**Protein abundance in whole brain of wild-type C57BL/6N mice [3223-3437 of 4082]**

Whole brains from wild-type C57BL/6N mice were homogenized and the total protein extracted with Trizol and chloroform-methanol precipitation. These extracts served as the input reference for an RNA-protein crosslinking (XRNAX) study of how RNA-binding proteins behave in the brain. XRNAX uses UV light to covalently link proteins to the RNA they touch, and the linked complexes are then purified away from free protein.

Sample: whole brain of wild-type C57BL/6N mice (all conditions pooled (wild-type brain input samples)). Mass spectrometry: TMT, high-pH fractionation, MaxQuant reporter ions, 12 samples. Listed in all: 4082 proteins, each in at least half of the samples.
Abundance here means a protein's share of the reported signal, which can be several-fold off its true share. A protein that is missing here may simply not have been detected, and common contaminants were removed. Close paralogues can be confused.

Elongin-A (Eloa): 13 ppm; Alpha- and gamma-adaptin-binding protein p34 (Aagab): 13 ppm; Elongator complex protein 2 (Elp2): 13 ppm; Protein EVI2A (Evi2a): 13 ppm; WD40 repeat-containing protein SMU1 (Smu1): 13 ppm; A-type potassium channel modulatory protein KCNIP2 (Kcnip2): 13 ppm; Phospholipid phosphatase 1 (Plpp1): 12 ppm; AarF domain-containing protein kinase 1 (Adck1): 12 ppm; Beta-glucuronidase (Gusb): 12 ppm; Solute carrier family 7 member 14 (Slc7a14): 12 ppm; Disks large-associated protein 1 (Dlgap1): 12 ppm; ATP-dependent RNA helicase SUPV3L1, mitochondrial (Supv3l1): 12 ppm; 3-oxoacyl-[acyl-carrier-protein] synthase, mitochondrial (Oxsm): 12 ppm; Phosphoprotein associated with glycosphingolipid-enriched microdomains 1 (Pag1): 12 ppm; Large ribosomal subunit protein mL62 (Mrpl58): 12 ppm; IQ motif and SEC7 domain-containing protein 2 (Iqsec2): 12 ppm; Agrin (Agrn): 12 ppm; Small COPII coat GTPase SAR1B (Sar1b): 12 ppm; Metabotropic glutamate receptor 2 (Grm2): 12 ppm.
Structural maintenance of chromosomes protein 3 (Smc3): 12 ppm; Ras-related protein Rab-5B (Rab5b): 12 ppm; Serine/threonine-protein phosphatase 6 regulatory subunit 2 (Ppp6r2): 12 ppm; Twinfilin-2 (Twf2): 12 ppm; Fructose-2,6-bisphosphatase TIGAR (Tigar): 12 ppm; Arf-GAP with Rho-GAP domain, ANK repeat and PH domain-containing protein 1 (Arap1): 12 ppm; Ribosome quality control complex subunit TCF25 (Tcf25): 12 ppm; SNARE-associated protein Snapin (Snapin): 12 ppm; TAF15 RNA polymerase II, TATA box binding protein (TBP)-associated factor (Taf15): 12 ppm; tRNA (34-2'-O)-methyltransferase regulator WDR6 (Wdr6): 12 ppm; Small ribosomal subunit protein bS16m (Mrps16): 12 ppm; Potassium voltage-gated channel subfamily A member 2 (Kcna2/Kcna3/Kcna10): 12 ppm; Treacle protein (Tcof1): 12 ppm; Sodium- and chloride-dependent glycine transporter 1 (Slc6a9): 12 ppm; Scaffold attachment factor B2 (Safb2): 12 ppm; Vacuolar protein sorting-associated protein 41 homolog (Vps41): 12 ppm; ATP-dependent RNA helicase DDX42 (Ddx42): 12 ppm; Wolframin (Wfs1): 12 ppm; 5'-AMP-activated protein kinase catalytic subunit alpha-1 (Prkaa1): 11 ppm.
Volume-regulated anion channel subunit LRRC8A (Lrrc8a): 11 ppm; SWI/SNF-related matrix-associated actin-dependent regulator of chromatin subfamily A member 2 (Smarca2): 11 ppm; Phosphoacetylglucosamine mutase (Pgm3): 11 ppm; DNA-directed RNA polymerases I, II, and III subunit RPABC1 (Polr2e): 11 ppm; GTP-binding protein 4 (Gtpbp4): 11 ppm; E3 ubiquitin-protein ligase Praja-2 (Pja2): 11 ppm; KH domain-containing, RNA-binding, signal transduction-associated protein 2 (Khdrbs2): 11 ppm; Leucine rich repeat (in FLII) interacting protein 1 (Lrrfip1): 11 ppm; Tubulointerstitial nephritis antigen-like (Tinagl1): 11 ppm; Leucine carboxyl methyltransferase 1 (Lcmt1): 11 ppm; Formin-like protein 1 (Fmnl1): 11 ppm; Large ribosomal subunit protein bL9m (Mrpl9): 11 ppm; Phostensin (Ppp1r18): 11 ppm; WD repeat-containing protein 35 (Wdr35): 11 ppm; Guanylate cyclase soluble subunit alpha-2 (Gucy1a2): 11 ppm; Synaptosomal-associated protein 23 (Snap23): 11 ppm; RAS protein activator like 2 (Rasal2): 11 ppm; Dual E2 ubiquitin-conjugating enzyme/E3 ubiquitin-protein ligase BIRC6 (Birc6): 11 ppm; Protein THEM6 (Them6): 11 ppm.
Glutathione reductase, mitochondrial (Gsr): 11 ppm; Sister chromatid cohesion protein PDS5 homolog A (Pds5a): 11 ppm; Phosphatidylinositol-3-phosphate phosphatase MTMR1 (Mtmr1): 11 ppm; Iron-sulfur cluster assembly 1 homolog, mitochondrial (Isca1): 11 ppm; Pro-MCH (Pmch): 11 ppm; Lysophospholipase-like protein 1 (Lyplal1): 11 ppm; Rho GTPase-activating protein 35 (Arhgap35): 11 ppm; eIF5-mimic protein 1 (Bzw2): 11 ppm; Flt3-interacting zinc finger protein 1 (Fiz1): 11 ppm; Large ribosomal subunit protein uL11m (Mrpl11): 11 ppm; C2 domain-containing protein 5 (C2cd5): 11 ppm; Armadillo repeat-containing X-linked protein 3 (Armcx3): 11 ppm; Kinesin-like protein KIF3A (Kif3a): 11 ppm; Vezatin (Vezt): 11 ppm; COMM domain-containing protein 5 (Commd5): 11 ppm; UV radiation resistance-associated protein (Uvrag): 11 ppm; Alpha-galactosidase A (Gla): 11 ppm; E3 ubiquitin-protein ligase ARIH1 (Arih1): 11 ppm; Breakpoint cluster region protein (Bcr): 11 ppm.
Nectin-2 (Nectin2): 11 ppm; N-myc-interactor (Nmi): 11 ppm; Protein Smaug homolog 2 (Samd4b): 11 ppm; Leukotriene-B4 omega-hydroxylase 3 (Cyp4f14/Cyp4f3): 11 ppm; Trafficking protein particle complex 8 (Trappc8): 11 ppm; Metal transporter CNNM3 (Cnnm3): 11 ppm; Band 4.1-like protein 5 (Epb41l5): 11 ppm; KN motif and ankyrin repeat domain-containing protein 4 (Kank4): 11 ppm; Deoxyuridine 5'-triphosphate nucleotidohydrolase (Dut): 11 ppm; Phosphopantothenate--cysteine ligase (Ppcs): 11 ppm; Sodium channel regulatory subunit beta-3 (Scn3b): 10 ppm; D-aminoacyl-tRNA deacylase 1 (Dtd1): 10 ppm; Anaphase-promoting complex subunit 1 (Anapc1): 10 ppm; Calpastatin (Cast): 10 ppm; Translation initiation factor eIF2B subunit delta (Eif2b4): 10 ppm; Ephrin type-A receptor 2 (Epha2): 10 ppm; Nucleolar and coiled-body phosphoprotein 1 (Nolc1): 10 ppm; Protein FAM151B (Fam151b): 10 ppm; Inactive rhomboid protein 1 (Rhbdf1): 10 ppm.
Protein LSM14 homolog A (Lsm14a): 10 ppm; Proheparin-binding EGF-like growth factor (Hbegf): 10 ppm; Rho GDP-dissociation inhibitor 2 (Arhgdib): 10 ppm; Vesicular inhibitory amino acid transporter (Slc32a1): 10 ppm; Protein phosphatase 1E (Ppm1e): 10 ppm; Endoplasmic reticulum metallopeptidase 1 (Ermp1): 10 ppm; Integral membrane protein 2B (Itm2b): 10 ppm; Ras and Rab interactor 1 (Rin1): 10 ppm; Disks large-associated protein 2 (Dlgap2): 10 ppm; Uncharacterized protein C2orf72 homolog (Q9CYS6): 10 ppm; Ensconsin (Map7): 10 ppm; Cytosolic Fe-S cluster assembly factor NUBP1 (Nubp1): 10 ppm; Unconventional myosin-IXb (Myo9b): 10 ppm; Iron-sulfur cluster transfer protein NUBPL (Nubpl): 10 ppm; Sarcolemmal membrane-associated protein (Slmap): 10 ppm; F-box only protein 6 (Fbxo6): 10 ppm; Elongation factor-like GTPase 1 (Efl1): 10 ppm; Angiomotin (Amot): 10 ppm; Protein Dr1 (Dr1): 10 ppm.
Kynurenine--oxoglutarate transaminase 1 (Kyat1): 10 ppm; 3-phosphoinositide-dependent protein kinase 1 (Pdpk1): 10 ppm; Oxygen-dependent coproporphyrinogen-III oxidase, mitochondrial (Cpox): 10 ppm; Sterile alpha motif domain-containing protein 14 (Samd14): 10 ppm; Fibrinogen alpha chain (Fga): 9.9 ppm; Phosphatidylinositide phosphatase SAC2 (Inpp5f): 9.9 ppm; 5'-3' exoribonuclease 2 (Xrn2): 9.9 ppm; BAG family molecular chaperone regulator 4 (Bag4): 9.9 ppm; Poly(rC)-binding protein 3 (Pcbp3): 9.9 ppm; Hydroxyacylglutathione hydrolase-like protein (Haghl): 9.9 ppm; Zinc finger protein 638 (Znf638): 9.8 ppm; Protein O-mannosyl-transferase TMTC3 (Tmtc3): 9.8 ppm; Cyclin-dependent kinase 14 (Cdk14): 9.8 ppm; Regulating synaptic membrane exocytosis protein 1 (Rims1): 9.8 ppm; Tryptophan--tRNA ligase, mitochondrial (Wars2): 9.7 ppm; N-terminal kinase-like protein (Scyl1): 9.7 ppm; Protein deacetylase HDAC6 (Hdac6): 9.7 ppm; Bis(5'-adenosyl)-triphosphatase enpp4 (Enpp4): 9.6 ppm; Regulator of nonsense transcripts 2 (Upf2): 9.6 ppm.
Serine/threonine-protein kinase SIK3 (Sik3): 9.6 ppm; Neuroblastoma amplified sequence (Nbas): 9.6 ppm; Aminomethyltransferase, mitochondrial (Amt): 9.6 ppm; Microtubule-associated protein 9 (Map9): 9.6 ppm; Membrane-associated guanylate kinase, WW and PDZ domain-containing protein 1 (Magi1): 9.6 ppm; DDB1- and CUL4-associated factor 8 (Dcaf8): 9.5 ppm; Guanine nucleotide-binding protein subunit beta-4 (Gnb4): 9.5 ppm; FRY like transcription coactivator (Fryl): 9.5 ppm; Glutathione S-transferase kappa 1 (Gstk1): 9.5 ppm; N-acylneuraminate-9-phosphatase (Nanp): 9.4 ppm; Large ribosomal subunit protein uL13m (Mrpl13): 9.4 ppm; Cytoplasmic dynein 1 intermediate chain 2 (Dync1i2): 9.3 ppm; E3 ubiquitin-protein ligase TRIP12 (Trip12): 9.3 ppm; Protein kinase C delta type (Prkcd): 9.3 ppm; Omega-amidase NIT2 (Nit2): 9.3 ppm; [Pyruvate dehydrogenase [acetyl-transferring]]-phosphatase 1, mitochondrial (Pdp1): 9.3 ppm; Synaptotagmin-3 (Syt3): 9.3 ppm; Protein misato homolog 1 (Msto1): 9.2 ppm; Iron-sulfur clusters transporter ABCB7, mitochondrial (Abcb7): 9.2 ppm.
Transmembrane protein 132B (Tmem132b): 9.2 ppm; Arsenite methyltransferase (As3mt): 9.2 ppm; Gamma-aminobutyric acid receptor subunit beta-2 (Gabrb2/Gabrb1/Gabrb3): 9.1 ppm; NHS-like protein 1 (Nhsl1): 9.1 ppm; Glutamine--fructose-6-phosphate aminotransferase [isomerizing] 1 (Gfpt1): 9.1 ppm; TOM1-like protein 1 (Tom1l1): 9.1 ppm; Vacuole membrane protein 1 (Vmp1): 9.1 ppm; Tumor necrosis factor receptor type 1-associated DEATH domain protein (Tradd): 9.1 ppm; Centriole, cilia and spindle-associated protein (Ccsap): 9 ppm; Lys-63-specific deubiquitinase BRCC36 (Brcc3): 9 ppm; TBC1 domain family member 13 (Tbc1d13): 9 ppm; Transmembrane protein 41B (Tmem41b): 8.9 ppm; H-2 class I histocompatibility antigen, K-B alpha chain (H2-K1/H2-D1): 8.9 ppm; Zinc finger CCCH domain-containing protein 4 (Zc3h4): 8.9 ppm; Transmembrane and coiled-coil domains protein 1 (Tmcc1): 8.9 ppm; VWFA and cache domain-containing protein 1 (Cachd1): 8.9 ppm; Ubiquitin-associated domain-containing protein 2 (Ubac2): 8.9 ppm; Ubiquinol-cytochrome c reductase complex assembly factor 4 (Uqcc4): 8.8 ppm; Large ribosomal subunit protein eL42 (Rpl36a): 8.8 ppm.
Neuroligin-3 (Nlgn3): 8.8 ppm; Transport and Golgi organization protein 1 homolog (Mia3): 8.8 ppm; Integrin beta-8 (Itgb8): 8.8 ppm; Ras-related C3 botulinum toxin substrate 3 (Rac3): 8.8 ppm; Elongator complex protein 4 (Elp4): 8.8 ppm; Malonyl-CoA-acyl carrier protein transacylase, mitochondrial (Mcat): 8.7 ppm; Serine/threonine-protein kinase A-Raf (Araf): 8.7 ppm; Phosphatidylinositol 4-kinase type 2-alpha (Pi4k2a): 8.7 ppm; Thyroid hormone receptor interactor 11 (Trip11): 8.6 ppm; Cdc42 effector protein 2 (Cdc42ep2): 8.6 ppm; Arf-GAP with SH3 domain, ANK repeat and PH domain-containing protein 2 (Asap2): 8.6 ppm; Protein MTSS 2 (Mtss2): 8.5 ppm; Rho guanine nucleotide exchange factor 26 (Arhgef26): 8.5 ppm; Protein bicaudal D homolog 2 (Bicd2): 8.5 ppm; Protein phosphatase 1 regulatory subunit 21 (Ppp1r21): 8.4 ppm; Ubiquinone biosynthesis O-methyltransferase, mitochondrial (Coq3): 8.4 ppm; Actin-like protein 6A (Actl6a): 8.4 ppm; Lon protease homolog 2, peroxisomal (Lonp2): 8.4 ppm; Nuclear distribution protein nudE homolog 1 (Nde1): 8.4 ppm.
Mitochondrial intermediate peptidase (Mipep): 8.4 ppm; Histidine--tRNA ligase, mitochondrial (Hars2): 8.3 ppm; Threonine synthase-like 1 (Thnsl1): 8.3 ppm; Adhesion G protein-coupled receptor L3 (Adgrl3): 8.3 ppm; Serine/threonine-protein kinase BRSK2 (Brsk2): 8.3 ppm; Lysophosphatidic acid receptor 1 (Lpar1): 8.3 ppm; Protein KIBRA (Wwc1): 8.3 ppm; Mannosyl-oligosaccharide 1,2-alpha-mannosidase IB (Man1a2): 8.2 ppm; Guanidinoacetate N-methyltransferase (Gamt): 8.1 ppm; Protein FAM131B (Fam131b): 8.1 ppm; E3 ubiquitin-protein ligase BRE1A (Rnf20): 8.1 ppm; Glutathione hydrolase 7 (Ggt7): 8.1 ppm; Kelch domain-containing protein 7A (Klhdc7a): 8.1 ppm; Protein Red (Ik): 8 ppm; Protein RER1 (Rer1): 8 ppm; Glutaredoxin-2, mitochondrial (Glrx2): 8 ppm; Exocyst complex component 6B (Exoc6b): 8 ppm; Polyribonucleotide nucleotidyltransferase 1, mitochondrial (Pnpt1): 8 ppm; Deoxyribonuclease TATDN1 (Tatdn1): 8 ppm.
Small ribosomal subunit protein uS14 (Rps29): 8 ppm; Transmembrane protein 87A (Tmem87a): 8 ppm; Leucine-rich repeat-containing protein 49 (Lrrc49): 7.9 ppm; Endothelial cell-selective adhesion molecule (Esam): 7.9 ppm; Ubiquitin carboxyl-terminal hydrolase MINDY-1 (Mindy1): 7.9 ppm; Extracellular superoxide dismutase [Cu-Zn] (Sod3): 7.9 ppm.